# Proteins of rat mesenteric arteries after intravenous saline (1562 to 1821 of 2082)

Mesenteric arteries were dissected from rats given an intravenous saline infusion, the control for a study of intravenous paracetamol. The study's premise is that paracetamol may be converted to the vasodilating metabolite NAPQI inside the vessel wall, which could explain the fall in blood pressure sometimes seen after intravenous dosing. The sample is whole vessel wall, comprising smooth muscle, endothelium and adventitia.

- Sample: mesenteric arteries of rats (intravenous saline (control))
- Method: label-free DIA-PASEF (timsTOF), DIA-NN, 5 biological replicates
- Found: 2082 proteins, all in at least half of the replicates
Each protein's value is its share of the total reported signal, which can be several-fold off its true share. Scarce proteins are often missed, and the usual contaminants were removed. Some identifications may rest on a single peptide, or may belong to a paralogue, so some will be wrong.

| rank | symbol | name | abundance (ppm) | seen in |
| --- | --- | --- | --- | --- |
| 1562 | Ubtd2 |  | 90 | 3/5 |
| 1563 | Lrrc40 |  | 90 | 5/5 |
| 1564 | Eva1c |  | 89 | 5/5 |
| 1565 | Tnik |  | 89 | 5/5 |
| 1566 | Scfd1 | Sec1 family domain-containing protein 1 | 89 | 4/5 |
| 1567 | Cav1 | Caveolin-1 | 89 | 4/5 |
| 1568 | Steap3 | Metalloreductase STEAP3 | 89 | 5/5 |
| 1569 | Rac1 | Ras-related C3 botulinum toxin substrate 1 | 88 | 5/5 |
| 1570 | Zranb2 | Zinc finger Ran-binding domain-containing protein 2 | 88 | 5/5 |
| 1571 | Lsm12 |  | 87 | 5/5 |
| 1572 | Larp1 |  | 87 | 3/5 |
| 1573 | Dnaja2 | DnaJ homolog subfamily A member 2 | 87 | 5/5 |
| 1574 | Fat4 |  | 87 | 3/5 |
| 1575 | Vwa5a | von Willebrand factor A domain-containing protein 5A | 87 | 3/5 |
| 1576 | Itpr1 | Inositol 1,4,5-trisphosphate-gated calcium channel ITPR1 | 87 | 4/5 |
| 1577 | Plvap | Plasmalemma vesicle-associated protein | 86 | 4/5 |
| 1578 | Cdk4 | Cyclin-dependent kinase 4 | 86 | 3/5 |
| 1579 | Ndufs3 |  | 86 | 3/5 |
| 1580 | Kank4 |  | 86 | 4/5 |
| 1581 | Psme2 | Proteasome activator complex subunit 2 | 86 | 5/5 |
| 1582 | Ist1 | IST1 homolog | 86 | 4/5 |
| 1583 | Rras | Ras-related protein R-Ras | 86 | 5/5 |
| 1584 | Fmr1 | Fragile X messenger ribonucleoprotein 1 | 86 | 4/5 |
| 1585 | Ptchd4 |  | 86 | 4/5 |
| 1586 | Ppic |  | 86 | 3/5 |
| 1587 | Nudt16 |  | 85 | 4/5 |
| 1588 | Smc1a | Structural maintenance of chromosomes protein 1A | 85 | 4/5 |
| 1589 | Bpnt2 | Golgi-resident adenosine 3',5'-bisphosphate 3'-phosphatase | 85 | 3/5 |
| 1590 | Cd248 |  | 85 | 5/5 |
| 1591 | Kif1b | Kinesin-like protein KIF1B | 85 | 3/5 |
| 1592 | Cdh6 | Cadherin-6 | 85 | 4/5 |
| 1593 | Cdkn2c |  | 84 | 4/5 |
| 1594 | Gsr | Glutathione reductase | 84 | 4/5 |
| 1595 | Agk |  | 84 | 5/5 |
| 1596 | Tpr | Nucleoprotein TPR | 84 | 4/5 |
| 1597 | Rab5b |  | 84 | 4/5 |
| 1598 | Cmbl | Carboxymethylenebutenolidase homolog | 84 | 3/5 |
| 1599 | Tcea1 | Transcription elongation factor A protein 1 | 84 | 5/5 |
| 1600 | Ktn1 |  | 83 | 4/5 |
| 1601 | Clps | Colipase | 83 | 5/5 |
| 1602 | Baat | Bile acid-CoA:amino acid N-acyltransferase | 83 | 4/5 |
| 1603 | Slc30a1 | Proton-coupled zinc antiporter SLC30A1 | 83 | 3/5 |
| 1604 | Hacl1 | 2-hydroxyacyl-CoA lyase 1 | 83 | 3/5 |
| 1605 | Taok1 | Serine/threonine-protein kinase TAO1 | 83 | 3/5 |
| 1606 | Cend1 | Cell cycle exit and neuronal differentiation protein 1 | 83 | 5/5 |
| 1607 | Papss2 |  | 83 | 4/5 |
| 1608 | Entpd2 | Ectonucleoside triphosphate diphosphohydrolase 2 | 82 | 4/5 |
| 1609 | Papln |  | 82 | 3/5 |
| 1610 | Glb1 |  | 82 | 4/5 |
| 1611 | Rab27a | Ras-related protein Rab-27A | 82 | 4/5 |
| 1612 | Gng10 |  | 82 | 4/5 |
| 1613 | Hax1 | HCLS1-associated protein X-1 | 82 | 4/5 |
| 1614 | Farsb |  | 82 | 4/5 |
| 1615 | Matn2 |  | 82 | 4/5 |
| 1616 | Emc8 | ER membrane protein complex subunit 8 | 82 | 5/5 |
| 1617 | Endog |  | 81 | 4/5 |
| 1618 | Arfgap2 | ADP-ribosylation factor GTPase-activating protein 2 | 81 | 4/5 |
| 1619 | Gas7 | Growth arrest-specific protein 7 | 81 | 5/5 |
| 1620 | Cutc |  | 81 | 5/5 |
| 1621 | Rhog |  | 81 | 5/5 |
| 1622 | Sspn |  | 81 | 5/5 |
| 1623 | Arih2 |  | 81 | 5/5 |
| 1624 | Smim20 | Small integral membrane protein 20 | 80 | 4/5 |
| 1625 | Prkca | Protein kinase C alpha type | 80 | 5/5 |
| 1626 | Grb14 | Growth factor receptor-bound protein 14 | 80 | 4/5 |
| 1627 | Pdxp | Chronophin | 80 | 5/5 |
| 1628 | Stt3b |  | 80 | 4/5 |
| 1629 | Cops3 | COP9 signalosome complex subunit 3 | 80 | 5/5 |
| 1630 | Asph |  | 80 | 3/5 |
| 1631 | Mat2a | S-adenosylmethionine synthase isoform type-2 | 80 | 5/5 |
| 1632 | Slc8a2 | Sodium/calcium exchanger 2 | 79 | 5/5 |
| 1633 | Ptprn2 | Receptor-type tyrosine-protein phosphatase N2 | 79 | 5/5 |
| 1634 | Dbi | Acyl-CoA-binding protein | 79 | 4/5 |
| 1635 | Bcat2 | Branched-chain-amino-acid aminotransferase, mitochondrial | 79 | 4/5 |
| 1636 | Sgce | Epsilon-sarcoglycan | 79 | 4/5 |
| 1637 | Pgrmc2 | Membrane-associated progesterone receptor component 2 | 78 | 3/5 |
| 1638 | Otud4 |  | 78 | 5/5 |
| 1639 | Bag6 | Large proline-rich protein BAG6 | 78 | 3/5 |
| 1640 | Gmpr | GMP reductase 1 | 78 | 4/5 |
| 1641 | Chmp1a |  | 78 | 4/5 |
| 1642 | C8a |  | 78 | 4/5 |
| 1643 | Grifin | Grifin | 77 | 5/5 |
| 1644 | Sf3b6 |  | 77 | 4/5 |
| 1645 | Cd47 | Leukocyte surface antigen CD47 | 77 | 5/5 |
| 1646 | Xirp1 |  | 77 | 4/5 |
| 1647 | Gnpda1 |  | 77 | 5/5 |
| 1648 | Ttll12 |  | 77 | 4/5 |
| 1649 | Ggcx | Vitamin K-dependent gamma-carboxylase | 77 | 4/5 |
| 1650 | Cdc42 | Cell division control protein 42 homolog | 77 | 4/5 |
| 1651 | Col3a1 | Collagen alpha-1(III) chain | 76 | 3/5 |
| 1652 | Cadm4 | Cell adhesion molecule 4 | 76 | 3/5 |
| 1653 | Pin4 |  | 76 | 3/5 |
| 1654 | Sqor |  | 76 | 5/5 |
| 1655 | Pptc7 |  | 75 | 5/5 |
| 1656 | Cdc42ep1 | Cdc42 effector protein 1 | 75 | 4/5 |
| 1657 | Amdhd2 | N-acetylglucosamine-6-phosphate deacetylase | 75 | 4/5 |
| 1658 | Th | Tyrosine 3-monooxygenase | 75 | 5/5 |
| 1659 | Il33 | Interleukin-33 | 75 | 4/5 |
| 1660 | Nos3 | Nitric oxide synthase 3 | 74 | 4/5 |
| 1661 | Eml1 | Echinoderm microtubule-associated protein-like 1 | 74 | 5/5 |
| 1662 | Lypla2 | Acyl-protein thioesterase 2 | 74 | 3/5 |
| 1663 | Rnf31 |  | 74 | 4/5 |
| 1664 | Nucks1 | Nuclear ubiquitous casein and cyclin-dependent kinase substrate 1 | 74 | 5/5 |
| 1665 | Cggbp1 |  | 74 | 5/5 |
| 1666 | Igtp |  | 73 | 3/5 |
| 1667 | Rab14 | Ras-related protein Rab-14 | 73 | 5/5 |
| 1668 | Ehd3 | EH domain-containing protein 3 | 73 | 5/5 |
| 1669 | Clec1b |  | 73 | 5/5 |
| 1670 | Atad3 |  | 73 | 3/5 |
| 1671 | Fis1 | Mitochondrial fission 1 protein | 73 | 5/5 |
| 1672 | App | Amyloid-beta precursor protein | 72 | 5/5 |
| 1673 | Ltbp1 | Latent-transforming growth factor beta-binding protein 1 | 72 | 4/5 |
| 1674 | Stub1 | E3 ubiquitin-protein ligase CHIP | 72 | 4/5 |
| 1675 | Selp | P-selectin | 72 | 5/5 |
| 1676 | Arl8b | ADP-ribosylation factor-like protein 8B | 72 | 4/5 |
| 1677 | Dnpep |  | 71 | 4/5 |
| 1678 | Ddi2 |  | 71 | 4/5 |
| 1679 | Eml2 | Echinoderm microtubule-associated protein-like 2 | 71 | 3/5 |
| 1680 | Hist1h1c |  | 70 | 4/5 |
| 1681 | Ckap4 |  | 70 | 3/5 |
| 1682 | Snx9 |  | 70 | 5/5 |
| 1683 | Tra2b | Transformer-2 protein homolog beta | 70 | 4/5 |
| 1684 | Gsk3b | Glycogen synthase kinase-3 beta | 70 | 4/5 |
| 1685 | Zfp207 |  | 70 | 5/5 |
| 1686 | Optn | Optineurin | 70 | 3/5 |
| 1687 | Uap1l1 |  | 70 | 5/5 |
| 1688 | Dbn1 | Drebrin | 70 | 5/5 |
| 1689 | Hibadh | 3-hydroxyisobutyrate dehydrogenase, mitochondrial | 70 | 5/5 |
| 1690 | Timm44 | Mitochondrial import inner membrane translocase subunit TIM44 | 70 | 4/5 |
| 1691 | Borcs7 |  | 69 | 3/5 |
| 1692 | Xrn2 |  | 69 | 3/5 |
| 1693 | Arhgap17 | Rho GTPase-activating protein 17 | 69 | 4/5 |
| 1694 | Ctsl | Procathepsin L | 69 | 5/5 |
| 1695 | Ahcyl1 | S-adenosylhomocysteine hydrolase-like protein 1 | 69 | 3/5 |
| 1696 | Pak2 | Serine/threonine-protein kinase PAK 2 | 69 | 5/5 |
| 1697 | Ano6 |  | 69 | 4/5 |
| 1698 | Ldhd |  | 68 | 3/5 |
| 1699 | Itih2 |  | 68 | 4/5 |
| 1700 | Pck1 | Phosphoenolpyruvate carboxykinase, cytosolic [GTP] | 68 | 3/5 |
| 1701 | Coq6 | Ubiquinone biosynthesis monooxygenase COQ6, mitochondrial | 68 | 5/5 |
| 1702 | Dnajc11 |  | 68 | 3/5 |
| 1703 | Gstz1 | Maleylacetoacetate isomerase | 67 | 3/5 |
| 1704 | Zdhhc5 | Palmitoyltransferase ZDHHC5 | 67 | 4/5 |
| 1705 | Uqcr10 |  | 67 | 4/5 |
| 1706 | Rpl36a | Large ribosomal subunit protein eL42 | 67 | 4/5 |
| 1707 | Snap25 | Synaptosomal-associated protein 25 | 67 | 5/5 |
| 1708 | Zfand1 |  | 66 | 4/5 |
| 1709 | Adam15 | Disintegrin and metalloproteinase domain-containing protein 15 | 66 | 4/5 |
| 1710 | Cmc1 |  | 66 | 3/5 |
| 1711 | Lrrc57 | Leucine-rich repeat-containing protein 57 | 66 | 4/5 |
| 1712 | Ltbp3 |  | 66 | 4/5 |
| 1713 | Cars |  | 66 | 3/5 |
| 1714 | Ago2 | Protein argonaute-2 | 66 | 4/5 |
| 1715 | Plod3 | Multifunctional procollagen lysine hydroxylase and glycosyltransferase LH3 | 66 | 4/5 |
| 1716 | Rcn3 | Reticulocalbin-3 | 65 | 3/5 |
| 1717 | Isyna1 | Inositol-3-phosphate synthase 1 | 65 | 3/5 |
| 1718 | Atp6v1h |  | 65 | 4/5 |
| 1719 | Sdcbp | Syntenin-1 | 65 | 4/5 |
| 1720 | Psmd1 | 26S proteasome non-ATPase regulatory subunit 1 | 64 | 3/5 |
| 1721 | Rras2 |  | 64 | 3/5 |
| 1722 | Fyco1 |  | 64 | 4/5 |
| 1723 | Chordc1 | Cysteine and histidine-rich domain-containing protein 1 | 64 | 5/5 |
| 1724 | Smpd2 | Sphingomyelin phosphodiesterase 2 | 64 | 4/5 |
| 1725 | Cybb |  | 64 | 4/5 |
| 1726 | Stx16 |  | 64 | 5/5 |
| 1727 | Mrps22 |  | 64 | 3/5 |
| 1728 | Guk1 |  | 64 | 5/5 |
| 1729 | Atp5pd | ATP synthase peripheral stalk subunit d, mitochondrial | 64 | 3/5 |
| 1730 | C2 |  | 64 | 3/5 |
| 1731 | Nipsnap3b |  | 64 | 3/5 |
| 1732 | Tspan8 |  | 63 | 4/5 |
| 1733 | Mical3 |  | 63 | 3/5 |
| 1734 | Ppp2r5e |  | 63 | 5/5 |
| 1735 | Fbxl20 | F-box/LRR-repeat protein 20 | 63 | 5/5 |
| 1736 | Psmd7 |  | 63 | 4/5 |
| 1737 | Fkbp7 |  | 62 | 3/5 |
| 1738 | Tm9sf2 | Transmembrane 9 superfamily member 2 | 62 | 3/5 |
| 1739 | Bckdk | Branched-chain alpha-ketoacid dehydrogenase kinase | 62 | 4/5 |
| 1740 | Chmp4b |  | 62 | 3/5 |
| 1741 | Xylb | Xylulose kinase | 62 | 5/5 |
| 1742 | Unc119 | Protein unc-119 homolog A | 62 | 4/5 |
| 1743 | Tor1aip1 | Torsin-1A-interacting protein 1 | 62 | 4/5 |
| 1744 | Aplp2 | Amyloid beta precursor like protein 2 | 61 | 4/5 |
| 1745 | Ppbp |  | 61 | 5/5 |
| 1746 | Ube2a |  | 61 | 5/5 |
| 1747 | Pafah1b1 | Platelet-activating factor acetylhydrolase IB subunit alpha | 61 | 3/5 |
| 1748 | Myo7a |  | 61 | 3/5 |
| 1749 | Coa6 |  | 61 | 4/5 |
| 1750 | Tax1bp1 | Tax1-binding protein 1 homolog | 61 | 5/5 |
| 1751 | Auh | Methylglutaconyl-CoA hydratase, mitochondrial | 60 | 4/5 |
| 1752 | Ass1 | Argininosuccinate synthase | 60 | 3/5 |
| 1753 | Paics | Bifunctional phosphoribosylaminoimidazole carboxylase/phosphoribosylaminoimidazole succinocarboxamide synthetase | 60 | 4/5 |
| 1754 | Wdr13 |  | 60 | 3/5 |
| 1755 | Dact3 |  | 60 | 3/5 |
| 1756 | Enpp4 |  | 60 | 3/5 |
| 1757 | Aldh7a1 | Alpha-aminoadipic semialdehyde dehydrogenase | 60 | 3/5 |
| 1758 | Tbl2 |  | 60 | 4/5 |
| 1759 | Mgll | Monoglyceride lipase | 60 | 3/5 |
| 1760 | Selenoo |  | 59 | 3/5 |
| 1761 | Rgs6 | Regulator of G-protein signaling 6 | 59 | 4/5 |
| 1762 | Letm1 | Mitochondrial proton/calcium exchanger protein | 59 | 3/5 |
| 1763 | Ola1 | Obg-like ATPase 1 | 59 | 4/5 |
| 1764 | Ntan1 |  | 59 | 5/5 |
| 1765 | Hmg20b |  | 59 | 4/5 |
| 1766 | Mocos |  | 59 | 3/5 |
| 1767 | Smyd5 |  | 58 | 5/5 |
| 1768 | Eif4g2 |  | 58 | 3/5 |
| 1769 | Scara3 |  | 58 | 3/5 |
| 1770 | Cmpk1 | UMP-CMP kinase | 58 | 3/5 |
| 1771 | Txndc5 |  | 58 | 4/5 |
| 1772 | Scarf2 |  | 58 | 3/5 |
| 1773 | Adprh | ADP-ribosylhydrolase ARH1 | 57 | 4/5 |
| 1774 | Abcf2 |  | 57 | 3/5 |
| 1775 | Dync1li1 | Cytoplasmic dynein 1 light intermediate chain 1 | 56 | 4/5 |
| 1776 | Dguok |  | 56 | 4/5 |
| 1777 | Mrpl39 |  | 56 | 3/5 |
| 1778 | Ralb | Ras-related protein Ral-B | 56 | 4/5 |
| 1779 | Fkbp14 |  | 56 | 5/5 |
| 1780 | Lsamp | Limbic system-associated membrane protein | 56 | 3/5 |
| 1781 | Cops4 | COP9 signalosome complex subunit 4 | 56 | 5/5 |
| 1782 | Kirrel1 | Kin of IRRE-like protein 1 | 56 | 5/5 |
| 1783 | Myo1e | Unconventional myosin-Ie | 56 | 5/5 |
| 1784 | Bcat1 | Branched-chain-amino-acid aminotransferase, cytosolic | 56 | 5/5 |
| 1785 | Gfap | Glial fibrillary acidic protein | 55 | 4/5 |
| 1786 | Coro1a | Coronin-1A | 55 | 3/5 |
| 1787 | Aldh1l1 | Cytosolic 10-formyltetrahydrofolate dehydrogenase | 55 | 5/5 |
| 1788 | Rdx |  | 55 | 3/5 |
| 1789 | Arhgef7 | Rho guanine nucleotide exchange factor 7 | 55 | 4/5 |
| 1790 | Clip2 | CAP-Gly domain-containing linker protein 2 | 55 | 4/5 |
| 1791 | Eln | Elastin | 55 | 3/5 |
| 1792 | Pdhx |  | 54 | 5/5 |
| 1793 | Tpd52 |  | 54 | 4/5 |
| 1794 | Rab31 | Ras-related protein Rab-31 | 54 | 3/5 |
| 1795 | Cdc42bpb | Serine/threonine-protein kinase MRCK beta | 54 | 4/5 |
| 1796 | Nup85 | Nuclear pore complex protein Nup85 | 54 | 3/5 |
| 1797 | Frmd8 | FERM domain-containing protein 8 | 54 | 4/5 |
| 1798 | Pip4k2a | Phosphatidylinositol 5-phosphate 4-kinase type-2 alpha | 54 | 4/5 |
| 1799 | Exosc4 |  | 54 | 4/5 |
| 1800 | Sirt2 | NAD-dependent protein deacetylase sirtuin-2 | 54 | 5/5 |
| 1801 | Lamp2 | Lysosome-associated membrane glycoprotein 2 | 54 | 4/5 |
| 1802 | Phkg1 | Phosphorylase b kinase gamma catalytic chain, skeletal muscle/heart isoform | 53 | 5/5 |
| 1803 | Cdc42bpa | Serine/threonine-protein kinase MRCK alpha | 53 | 4/5 |
| 1804 | Dr1 | Protein Dr1 | 53 | 3/5 |
| 1805 | Sf3a3 |  | 53 | 4/5 |
| 1806 | Suox | Sulfite oxidase, mitochondrial | 53 | 3/5 |
| 1807 | Mmrn2 |  | 53 | 4/5 |
| 1808 | Rpia |  | 53 | 4/5 |
| 1809 | Ppp4c | Serine/threonine-protein phosphatase 4 catalytic subunit | 53 | 4/5 |
| 1810 | Fubp3 |  | 53 | 5/5 |
| 1811 | Scamp2 |  | 52 | 4/5 |
| 1812 | Usp47 |  | 52 | 4/5 |
| 1813 | Acap2 | Arf-GAP with coiled-coil, ANK repeat and PH domain-containing protein 2 | 52 | 4/5 |
| 1814 | Gphn | Gephyrin | 52 | 3/5 |
| 1815 | Bri3 | Membrane protein BRI3 | 52 | 5/5 |
| 1816 | Itpa | Inosine triphosphate pyrophosphatase | 52 | 4/5 |
| 1817 | Sh3d19 |  | 52 | 3/5 |
| 1818 | Crk | Adapter molecule crk | 51 | 3/5 |
| 1819 | Slirp |  | 51 | 4/5 |
| 1820 | Fdps | Farnesyl pyrophosphate synthase | 51 | 3/5 |
| 1821 | Atp6v1c1 | V-type proton ATPase subunit C 1 | 51 | 3/5 |